## Asparaginyl-phenylalanine

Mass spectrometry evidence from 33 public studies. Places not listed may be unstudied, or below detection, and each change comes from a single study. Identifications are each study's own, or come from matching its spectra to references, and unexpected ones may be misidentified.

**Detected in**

- feces (Mus musculus)  6 studies
- feces (Homo sapiens)  2 studies
- duodenum (Mus musculus)  2 studies
- feces (Rattus norvegicus)  2 studies
- onion (Allium cepa)  1 study
- several tissues (Allium macrostemon)  1 study
- whole plant (Arabidopsis thaliana)  1 study
- plant tissue (Astragalus membranaceus)  1 study
- cultured cells (Bifidobacterium longum)  1 study
- plant tissue (Coptis chinensis)  1 study
- plant tissue (Hemerocallis fulva)  1 study
- stool (Homo sapiens)  1 study
- MDA-MB-231 cells (Homo sapiens)  1 study
- blood plasma (Homo sapiens)  1 study
- vaginal fluid (Homo sapiens)  1 study
- lettuce (Lactuca sativa)  1 study
- plant tissue (Lycium chinense)  1 study
- pancreatic islets (Mus musculus)  1 study
- small intestine (Mus musculus)  1 study
- small intestinal content (Mus musculus)  1 study
- jejunum (Mus musculus)  1 study
- stomach (Mus musculus)  1 study
- small intestine lumen (Mus sp.)  1 study
- plant tissue (Pinellia ternata)  1 study
- plant tissue (Sedum alfredii)  1 study
- plant tissue (Vachellia farnesiana)  1 study
- coastal seawater (microbial community)  1 study
- environmental samples (microbial community)  1 study
- feces (microbial community with Nasua nasua)  1 study
- seawater (microbial community)  1 study
- red tide seawater (microbial community)  1 study
- sea foam (microbial community)  1 study
- cultured cells (unidentified bacterium (cheese culture strain JB182))  1 study

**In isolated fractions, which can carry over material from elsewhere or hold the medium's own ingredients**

- cultured cells, culture medium (Staphylococcus aureus)  2 studies
- stromatolite barrage pool water, dissolved organic matter (microbial community)  1 study
- coastal seawater, dissolved organic matter (microbial community)  1 study